**THO complex subunit 2 (Thoc2) in Mus musculus [B1AZI6] (entries 1 to 153 of 306)**

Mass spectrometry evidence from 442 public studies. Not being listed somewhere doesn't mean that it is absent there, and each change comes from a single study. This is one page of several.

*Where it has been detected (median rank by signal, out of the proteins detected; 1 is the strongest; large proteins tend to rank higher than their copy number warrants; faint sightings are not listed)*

* ML-1 cells | rank 350 of 7000 (1 study)
* colon epithelium (Mus musculus with Citrobacter rodentium) | rank 430 of 6300 (1 study)
* MH22a cells | rank 460 of 6300 (1 study)
* B16-F10 cells | rank 550 of 7400 (1 study)
* lymph node T cells | rank 550 of 7000 (1 study)
* urine | rank 310 of 2000 (1 study)
* embryo head | rank 610 of 7400 (1 study)
* N9 microglia | rank 600 of 6300 (1 study)
* preMegE bone marrow progenitors | rank 550 of 4200 (1 study)
* preCFU-E bone marrow progenitors | rank 590 of 4400 (1 study)
* NSC-34 cells | rank 710 of 6300 (1 study)
* activated CD4+ T cells | rank 640 of 4600 (2 studies, 530 to 760)
* T cells | rank 760 of 6100 (3 studies, 560 to 1900)
* intestinal epithelial cells | rank 860 of 7300 (1 study)
* cortical astrocytes | rank 950 of 6500 (1 study)
* spleen B cells | rank 900 of 5900 (2 studies, 900 to 910)
* B16 cells | rank 880 of 5600 (1 study)
* B cells | rank 960 of 6000 (3 studies, 230 to 1600)
* liver sinusoidal endothelial cells | rank 1000 of 6500 (1 study)
* MutuDC cells | rank 1000 of 6400 (1 study)
* forebrain | rank 1200 of 7600 (1 study)
* activated B cells | rank 1200 of 7800 (2 studies, 1100 to 1200)
* blood progenitor cells | rank 1200 of 8300 (1 study)
* LLC cells | rank 1000 of 5500 (1 study)
* naive CD4+ T cells | rank 860 of 3800 (3 studies, 600 to 1900)
* Th17 cells | rank 960 of 4600 (2 studies, 410 to 1500)
* NCU10K cells | rank 860 of 3600 (1 study)
* fibroblasts | rank 1200 of 6400 (2 studies, 1100 to 1200)
* AML cells | rank 1100 of 5600 (1 study)
* neocortex | rank 1100 of 5100 (1 study)
* inhibitory forebrain neurons | rank 930 of 3800 (1 study)
* muscle satellite cells | rank 800 of 2700 (1 study)
* Th2 cells | rank 1300 of 7200 (2 studies, 840 to 1800)
* bone marrow pro/pre-B cells | rank 1000 of 4200 (1 study)
* naive CD8+ T cells | rank 1100 of 4700 (2 studies, 940 to 1300)
* cortical neurons (Mus musculus with West Nile virus) | rank 1200 of 4800 (1 study)
* anterior presomitic mesoderm | rank 1500 of 7500 (1 study)
* colon epithelial cells | rank 1200 of 4700 (5 studies, 880 to 2000)
* Neuro-2a cells | rank 1500 of 7200 (2 studies, 1200 to 1800)
* embryo | rank 1300 of 5700 (1 study)
* bEnd.3 cells | rank 1300 of 5300 (2 studies, 1200 to 1300)
* iKras PDAC cells | rank 1300 of 5100 (1 study)
* head | rank 1400 of 5800 (1 study)
* T-cell blasts | rank 1200 of 4100 (1 study)
* forebrain excitatory neurons | rank 1200 of 4700 (1 study)
* spermatocytes | rank 1500 of 7000 (1 study)
* Ba/F3 cells | rank 1300 of 4900 (3 studies, 1100 to 1400)
* IMG microglial cells | rank 1600 of 7700 (2 studies, 1300 to 2000)
* cytotoxic T cells | rank 1500 of 6600 (5 studies, 1400 to 1600)
* somites | rank 1600 of 7500 (1 study)
* spinal cord stem cell cultures | rank 1400 of 4900 (1 study)
* liver endothelial cells | rank 1200 of 4100 (1 study)
* posterior presomitic mesoderm | rank 1700 of 7400 (1 study)
* primary myoblasts | rank 1400 of 5000 (2 studies, 1300 to 1600)
* glomeruli | rank 2000 of 9700 (1 study)
* hepatocytes | rank 1700 of 7100 (2 studies, 1500 to 2000)
* embryonic stem cells | rank 1500 of 5000 (24 studies, middle half 1200 to 1900)
* cortical neurons | rank 1600 of 5800 (6 studies, 1000 to 2700)
* skin fibroblasts | rank 1500 of 5400 (1 study)
* spinal cord neural stem cells | rank 1500 of 5400 (1 study)
* preosteoclasts | rank 1600 of 5600 (1 study)
* gastruloids | rank 1500 of 5000 (1 study)
* LM3 cells | rank 1600 of 5800 (1 study)
* testis | rank 1800 of 7200 (5 studies, 340 to 3800)
* dentate gyrus granule cell layer | rank 1300 of 3700 (1 study)
* neural retina | rank 1700 of 6200 (2 studies, 1500 to 1900)
* AML12 cells | rank 1400 of 4100 (3 studies, 1200 to 1900)
* lung fibroblasts | rank 1800 of 7100 (1 study)
* E0771 cells | rank 1700 of 6000 (1 study)
* spermatogonia | rank 1700 of 5900 (2 studies)
* microglia | rank 1700 of 6000 (9 studies, middle half 1700 to 2300)
* lineage-negative bone marrow cells | rank 1400 of 4000 (1 study)
* pluripotent stem cells | rank 1900 of 7000 (1 study)
* bone marrow | rank 1800 of 6200 (3 studies, 1500 to 2300)
* CD4+ T cells | rank 1900 of 6600 (8 studies, middle half 1300 to 2300)
* CD8+ T cells | rank 1900 of 6700 (12 studies, middle half 1300 to 2300)
* hepatoma cells | rank 2200 of 8600 (1 study)
* RAW264.7 cells | rank 1700 of 5100 (4 studies, 1100 to 2800)
* lung tumor | rank 1700 of 5000 (2 studies, 1600 to 1800)
* mesangial cells | rank 1400 of 3500 (1 study)
* J774A.1 cells | rank 1900 of 5900 (1 study)
* immortalized macrophages | rank 1700 of 4900 (1 study)
* tenocytes | rank 2000 of 6200 (1 study)
* CLU177 cells | rank 1600 of 4100 (1 study)
* glomerular endothelial cells | rank 1600 of 4000 (1 study)
* cortical cultures (Mus musculus with Human alphaherpesvirus 1) | rank 1600 of 4100 (1 study)
* neuroblastoma tumor | rank 2300 of 8200 (2 studies, 2000 to 2600)
* embryonic fibroblasts | rank 2000 of 5900 (20 studies, middle half 1500 to 2200)
* spinal cord macrophages | rank 2400 of 8400 (1 study)
* immortalized bone marrow-derived macrophages | rank 2000 of 5700 (2 studies, 1700 to 2200)
* blastocyst | rank 1700 of 4300 (4 studies, 1300 to 2500)
* BMA3.1A7 cells | rank 1900 of 5500 (1 study)
* MEF cells | rank 1900 of 5100 (1 study)
* podocytes | rank 1900 of 5500 (2 studies, 1500 to 2400)
* thymus | rank 2300 of 7900 (2 studies, 2100 to 2600)
* cerebral microvessels | rank 1300 of 2300 (1 study)
* C2C12 cells | rank 2100 of 6100 (2 studies, 1100 to 3100)
* astrocytes | rank 2200 of 6800 (2 studies, 1200 to 3300)
* leukemia stem cells | rank 2100 of 6100 (2 studies, 2000 to 2200)
* alveolar type 2 cells | rank 1700 of 3700 (1 study)
* muscle stem cells | rank 2100 of 5900 (2 studies, 2000 to 2200)
* bone marrow monocytes | rank 1700 of 4100 (1 study)
* lung neutrophils | rank 1700 of 4000 (2 studies, 1600 to 1900)
* ovary | rank 2300 of 6900 (2 studies, 1800 to 2700)
* colon | rank 2500 of 8200 (4 studies, 2100 to 3800)
* bone marrow-derived macrophages | rank 2200 of 6200 (8 studies, middle half 1300 to 2700)
* BV-2 cells | rank 2200 of 6100 (4 studies, 960 to 3200)
* MIN6 cells | rank 2100 of 5600 (2 studies, 1400 to 2800)
* kidney medullary cells | rank 1800 of 4200 (1 study)
* activated splenocytes | rank 2000 of 5000 (1 study)
* macrophages | rank 2100 of 5500 (2 studies, 1600 to 2600)
* paw skin | rank 2400 of 6900 (2 studies, 2300 to 2400)
* Y1 cells | rank 1700 of 3400 (1 study)
* marginal zone B cells | rank 2000 of 4900 (1 study)
* spleen | rank 2300 of 6600 (11 studies, middle half 1800 to 2600)
* splenic marginal zone B cells | rank 2000 of 4900 (1 study)
* kidney glomerulus | rank 2700 of 8800 (1 study)
* lung | rank 2400 of 7000 (9 studies, middle half 2200 to 3300)
* bone marrow inflammatory monocytes | rank 2400 of 6700 (1 study)
* γδT17 cells | rank 2300 of 6100 (1 study)
* natural killer cells | rank 2000 of 4600 (2 studies, 1400 to 2600)
* bone marrow neutrophils | rank 1900 of 4000 (3 studies, 1800 to 1900)
* brain endothelial cells | rank 2100 of 4900 (4 studies, 1500 to 2800)
* cortical GFP-negative cells | rank 1900 of 3900 (2 studies, 1800 to 2000)
* cardiomyocytes | rank 2300 of 5800 (2 studies, 1300 to 3300)
* intestinal crypts | rank 1900 of 3800 (2 studies, 1200 to 2500)
* Hoxb8-FL cells | rank 1600 of 2600 (1 study)
* neural stem cells | rank 1900 of 4000 (3 studies, 1500 to 2300)
* NIH-3T3 cells | rank 2300 of 5700 (5 studies, 1700 to 3300)
* pancreatic islets | rank 2600 of 7200 (4 studies, 2300 to 3000)
* cortical cultures | rank 2100 of 4200 (1 study)
* intestinal organoids | rank 2300 of 5300 (2 studies, 2000 to 2600)
* GT1-7 cells | rank 2100 of 4200 (1 study)
* blood basophils | rank 1900 of 3700 (1 study)
* tail tendon | rank 1500 of 2300 (1 study)
* Paneth cells | rank 2200 of 4600 (1 study)
* mIMCD-3 cells | rank 2300 of 5100 (2 studies, 1600 to 3000)
* adipose tissue | rank 2600 of 6500 (1 study)
* CGR8 cells | rank 2500 of 6000 (1 study)
* calvarial osteoblasts | rank 2300 of 4800 (1 study)
* small intestine | rank 2500 of 6000 (2 studies, 2300 to 2700)
* alveolar macrophages | rank 2100 of 4000 (1 study)
* fetal liver HSPCs | rank 2000 of 3800 (1 study)
* retinal progenitor cells | rank 2300 of 4700 (1 study)
* kidney | rank 2500 of 5900 (16 studies, middle half 2200 to 3200)
* cardiac outflow tract | rank 2600 of 6200 (1 study)
* blood myeloid cells | rank 2600 of 6000 (1 study)
* Paneth cells (Mus musculus with Salmonella enterica) | rank 2300 of 4600 (1 study)
* retina | rank 2200 of 4500 (9 studies, middle half 1900 to 2700)
* ileum | rank 2600 of 6100 (1 study)
* stomach | rank 3000 of 7700 (3 studies, 2900 to 4600)
* lymph node fibroblastic reticular cells | rank 1800 of 2800 (1 study)
* Pfa1 cells | rank 2200 of 4100 (1 study)